**Mus musculus Ascc2 Activating signal cointegrator 1 complex subunit 2**

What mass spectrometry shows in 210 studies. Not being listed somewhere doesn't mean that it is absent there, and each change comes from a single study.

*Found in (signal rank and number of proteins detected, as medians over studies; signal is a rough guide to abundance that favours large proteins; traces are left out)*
  muscle stem cells: rank 800 of 6900 (1 study)
  E0771 cells: rank 1400 of 6000 (1 study)
  pancreatic cancer cells: rank 1900 of 7100 (1 study)
  pancreas: rank 2000 of 7000 (3 studies, 1900 to 3200)
  MH22a cells: rank 2100 of 6300 (1 study)
  Hepa 1-6 cells: rank 2300 of 7800 (1 study)
  iKras PDAC cells: rank 2100 of 5100 (1 study)
  hepatoma cells: rank 2800 of 8600 (1 study)
  C2C12 cells: rank 2400 of 6100 (2 studies, 2300 to 2600)
  induced regulatory T cells: rank 1900 of 3800 (1 study)
  ML-1 cells: rank 2600 of 7000 (1 study)
  pancreatic islets: rank 2700 of 7200 (4 studies, 2700 to 2900)
  mast cells: rank 2700 of 6600 (1 study)
  naive CD4+ T cells: rank 2100 of 4200 (2 studies, 1700 to 2600)
  lung fibroblasts: rank 2800 of 7100 (1 study)
  activated CD4+ T cells: rank 2400 of 4800 (1 study)
  embryonic fibroblasts: rank 2800 of 6500 (16 studies, middle half 2500 to 3500)
  AML12 cells: rank 2600 of 5600 (2 studies, 2400 to 2900)
  activated B cells: rank 3100 of 7800 (2 studies, 3000 to 3200)
  ovary: rank 3000 of 6900 (2 studies, 2200 to 3700)
  fetal liver HSPCs: rank 2100 of 3300 (1 study)
  T cells: rank 2700 of 5700 (2 studies, 2200 to 3200)
  bone marrow-derived macrophages: rank 2900 of 6300 (5 studies, 2900 to 3600)
  primary neurons: rank 3500 of 9200 (1 study)
  spermatocytes: rank 3100 of 7000 (1 study)
  NIH-3T3 cells: rank 3100 of 6800 (1 study)
  round spermatids: rank 3200 of 7000 (1 study)
  fibroblasts: rank 3400 of 7900 (1 study)
  primary hepatocytes: rank 2700 of 4900 (2 studies, 2400 to 2900)
  brain: rank 4000 of 11000 (1 study)
  pancreatic cancer organoids: rank 2800 of 5100 (1 study)
  testis: rank 3600 of 8400 (3 studies, 3100 to 5600)
  MEF cells: rank 2800 of 5100 (1 study)
  KPK cells: rank 2400 of 3700 (1 study)
  podocytes: rank 3400 of 7400 (1 study)
  spermatogonia: rank 3400 of 7300 (1 study)
  liver: rank 3200 of 5900 (37 studies, middle half 2900 to 3700)
  activated splenocytes: rank 2900 of 5000 (1 study)
  Neuro-2a cells: rank 3500 of 7200 (2 studies, 3300 to 3700)
  LM3 cells: rank 3100 of 5800 (1 study)
  skin fibroblasts: rank 3000 of 5400 (1 study)
  cortical neurons (Mus musculus with West Nile virus): rank 2900 of 4800 (1 study)
  BV-2 cells: rank 3300 of 6200 (3 studies, 3000 to 4700)
  mini-oocytes: rank 3300 of 6000 (1 study)
  somites: rank 3700 of 7500 (1 study)
  Ba/F3 cells: rank 3200 of 5300 (2 studies, 3000 to 3300)
  posterior presomitic mesoderm: rank 3700 of 7400 (1 study)
  tenocytes: rank 3400 of 6200 (1 study)
  embryonic stem cells: rank 3500 of 6400 (11 studies, middle half 3300 to 4000)
  CLU177 cells: rank 2800 of 4100 (1 study)
  Paneth cells: rank 2900 of 4600 (1 study)
  thymus: rank 3900 of 8000 (1 study)
  LLC cells: rank 3200 of 5500 (1 study)
  Pfa1 cells: rank 2800 of 4100 (1 study)
  B16-F10 cells: rank 3800 of 7400 (1 study)
  mIMCD-3 cells: rank 3100 of 5100 (2 studies, 2700 to 3500)
  MIN6 cells: rank 4100 of 8300 (1 study)
  hepatocytes: rank 3700 of 7100 (2 studies, 3700 to 3800)
  Paneth cells (Mus musculus with Salmonella enterica): rank 3000 of 4600 (1 study)
  paw skin: rank 3800 of 6900 (2 studies, 3500 to 4100)
  CD8+ T cells: rank 3800 of 6800 (8 studies, middle half 3000 to 4000)
  lung adenocarcinoma cells: rank 3400 of 5500 (1 study)
  anterior presomitic mesoderm: rank 4000 of 7500 (1 study)
  IMG microglial cells: rank 4000 of 7700 (2 studies, 3900 to 4200)
  colon: rank 4400 of 8800 (3 studies, 3700 to 6600)
  B cells: rank 3900 of 7000 (2 studies, 3400 to 4400)
  pericytes: rank 3300 of 5000 (1 study)
  colon epithelium (Mus musculus with Citrobacter rodentium): rank 3700 of 6300 (1 study)
  cortical neurons: rank 4000 of 6900 (3 studies, 2400 to 4100)
  femur: rank 3800 of 6200 (1 study)
  bEnd.3 cells: rank 3500 of 5300 (2 studies, 3200 to 3800)
  blood progenitor cells: rank 4400 of 8300 (1 study)
  cultured microglia: rank 4000 of 7000 (1 study)
  embryo: rank 3600 of 5700 (1 study)
  primary myoblasts: rank 3700 of 6000 (1 study)
  RAW264.7 cells: rank 3700 of 5700 (2 studies)
  kidney: rank 3900 of 6400 (8 studies, middle half 3500 to 4500)
  colon epithelial cells: rank 4100 of 6800 (3 studies, 3200 to 4400)
  Th2 cells: rank 4200 of 7200 (2 studies, 3700 to 4800)
  small intestine: rank 4200 of 6900 (1 study)
  pelvis: rank 3900 of 6100 (1 study)
  gastruloids: rank 3700 of 5500 (1 study)
  CD4+ T cells: rank 4300 of 7100 (5 studies, 3800 to 5000)
  hippocampal neurons: rank 4500 of 8000 (1 study)
  cancer-associated fibroblasts: rank 3800 of 5500 (1 study)
  intestine: rank 4500 of 7800 (2 studies, 4400 to 4500)
  small cell lung cancer cells: rank 3800 of 5700 (1 study)
  lung: rank 4800 of 8800 (4 studies, 4500 to 5700)
  forearm bone: rank 4100 of 6400 (1 study)
  cytotoxic T cells: rank 4200 of 6800 (3 studies, 4100 to 4600)
  CGR8 cells: rank 4000 of 6000 (1 study)
  bone marrow: rank 4500 of 7600 (2 studies, 3600 to 5400)
  head: rank 4000 of 5800 (1 study)
  spinal cord macrophages: rank 4900 of 8400 (1 study)
  hippocampus: rank 5000 of 8400 (1 study)
  large intestine: rank 4600 of 7300 (1 study)
  neural progenitor cells: rank 4300 of 6300 (1 study)
  spinal cord stem cell cultures: rank 4800 of 7700 (1 study)
  stomach: rank 4800 of 7700 (3 studies, 3900 to 5200)
  MutuDC cells: rank 4400 of 6400 (1 study)
  glomeruli: rank 5500 of 9700 (1 study)
  embryo head: rank 4800 of 7400 (1 study)
  lymph node T cells: rank 4700 of 7000 (1 study)
  spleen: rank 5200 of 8300 (5 studies, 3000 to 5900)
  gonadal white adipocytes: rank 5200 of 7600 (1 study)
  dorsal root ganglion: rank 5800 of 8800 (2 studies, 5400 to 6200)
  kidney glomerulus: rank 5900 of 8800 (1 study)

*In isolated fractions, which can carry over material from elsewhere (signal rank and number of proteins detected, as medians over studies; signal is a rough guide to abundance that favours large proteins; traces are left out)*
  C2C12 cells, cytoplasm: rank 2100 of 6900 (1 study)
  bone marrow, cytoplasm: rank 2300 of 8000 (1 study)

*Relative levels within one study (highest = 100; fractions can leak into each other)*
  liver 100, kidney 47, brain 30
  liver 100, spleen 83, bone marrow 80, stomach 67, down to brain 38
  fractions of neural stem cells: cytosol 100, whole 83, nucleus 46

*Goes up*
  primary B cells from mouse lymph nodes, activated in culture; LPS + IL-4 stimulation vs naive: 9.4x (n=3)
  primary B cells from mouse lymph nodes; activated vs naive: 1.6x (n=3)
  CD19+ B cells sorted from lymph nodes of adult C57BL/6 mice; LPS and IL-4 (24 h) vs naive: 2.7x (n=3)
  splenic CD23+ B cells from mice, purified and stimulated in vitro; TLR9 ligand added vs none, in wild-type B cells stimulated with anti-IgM and anti-CD40: 1.3x (n=4)
  splenic CD23+ B cells from mice, purified and stimulated in vitro; TLR9 ligand added vs none, in Rock1 knockout B cells stimulated with anti-IgM and anti-CD40: 1.3x (n=4)
  B cells purified from lymph nodes of adult C57BL/6 mice; anti-CD40 + IL-4 (40 h) vs naive: 2x (n=3)
  B cells purified from lymph nodes of adult C57BL/6 mice; anti-IgM (40 h) vs naive: 1.8x (n=3)
  B cells purified from lymph nodes of adult C57BL/6 mice; anti-IgM + anti-CD40 (40 h) vs naive: 2.4x (n=3)
  B cells purified from lymph nodes of adult C57BL/6 mice; anti-IgM + anti-CD40 + IL-4 (40 h) vs naive: 2.7x (n=3)
  B cells purified from lymph nodes of adult C57BL/6 mice; anti-IgM + IL-4 (40 h) vs naive: 2.5x (n=3)
  CD8+ T cells from wild-type mice; CD3/CD28 stimulation for 48 h vs not stimulated, Foxk1 knockout: 1.9x (n=4)
  immortalized bone-marrow-derived macrophages from mice; Pam3CSK4 priming then transfected Kdo2-lipid A vs untreated: 2.5x (n=3)
  kidney of adult male C57BL/6 mice; sepsis-associated acute kidney injury vs sepsis without kidney injury, both 24 h after LPS: 1.8x (n=6)
  mouse kidney medullary (KM) cells; ethanol vs untreated, in Bbs4 knockout cells: quantified only in Bbs4 KO EtOH (n=3)
  liver of BALB/c nude mice; SEKI melanoma xenograft cachexia vs tumour-free controls, males: 1.9x (n=2)
  CD11b-positive microglia isolated from cerebrum of mice; APP NL-G-F knock-in vs wild type, 12 months old: 2.4x (n=3)
  oocyte-like cells (mini-oocytes) induced in culture from mouse embryonic stem cells vs fully grown oocytes collected from ovaries of mice; 4F mini-oocytes (day 21) vs in vivo fully grown oocytes: 2.3x (n=3)
  primary hepatocytes isolated from liver of adult male C57BL/6NTac mice and 2D-cultured vs liver of adult male C57BL/6NTac mice; 24 h 2D culture of primary hepatocytes vs whole liver: 1.8x (n=8)
  sorted blood reticulocytes of mice; Maea conditional knockout (Vav1-Cre) vs wild type: 1.8x (n=2)

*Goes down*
  brain of C57BL/6J mice; 4 weeks vs 1 week of age: 2.3x (n=9)
  mouse C3H10T1/2 cells; Acly shRNA knockdown vs control: 1.5x (n=3)
  cultured dorsal root ganglion explants of adult wild-type mice; oxaliplatin (50 uM, 48 h) vs vehicle: 1.8x (n=4)
  cultured dorsal root ganglion explants of adult wild-type mice; oxaliplatin (25 uM, 48 h) vs vehicle: 1.9x (n=4)
  mouse embryonic fibroblasts and early iPSC colonies during reprogramming with Yamanaka factors; CYLD-deficient vs wild-type, day 3 of reprogramming: 1.5x (n=3)
  mouse embryonic fibroblasts and early iPSC colonies during reprogramming with Yamanaka factors; CYLD-deficient vs wild-type, day 4 of reprogramming: 1.5x (n=3)
  mini-gut organoids grown from mouse Lgr5+ intestinal stem cells in Matrigel; differentiated enterocyte-like state (Wnt inhibition with IWP-2) vs crypt-like state (Wnt stimulation with CHIR99021): quantified only in crypt-like (n=3)
  mini-gut organoids grown in Matrigel from mouse Lgr5+ intestinal stem cells; differentiated (Wnt inhibition, IWP-2) vs crypt-like (Wnt stimulation, CHIR99021): quantified only in Crypt-like (n=3)
  Lin-negative leukemia stem cells sorted from spleens of leukemic mice; Slc6a6 (TauT) knockout vs wild type: 1.5x (n=5)
  liver of C57BL/6N-background mice; Apc/Smad4 intestinal cancer cachexia vs wild-type littermates, females: 1.6x (n=2)
  oocytes isolated from mouse ovaries; postnatal day 5 vs day 2: 1.6x (n=6)

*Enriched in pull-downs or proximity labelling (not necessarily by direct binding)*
  streptavidin pull-downs of biotin-tetrazine clicked proteins from mouse DC2.4 dendritic cells; 10 µM sterculic acid vs vehicle, no LPS: 2.3x (n=3)

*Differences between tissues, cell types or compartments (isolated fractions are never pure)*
  Mus musculus nuclear extract; kidney vs liver, ZT4: 2.8x lower (n=3)
  Mus musculus nuclear extract; kidney vs liver, ZT7: 2.7x lower (n=3)
  Mus musculus nuclear extract; kidney vs liver, ZT10: 2.4x lower (n=3)
  Mus musculus; liver vs brain: 3.4x higher (n=2)
  Mus musculus nuclear extract; lung vs liver, ZT7: 4.3x lower (n=3)
  Mus musculus nuclear extract; lung vs liver, ZT10: 2.6x lower (n=3)
  mouse neural stem cells; nucleus vs whole cell input: 1.8x lower (n=4)
  mouse neural stem cells; nucleus vs cytosol: 2.2x lower (n=4)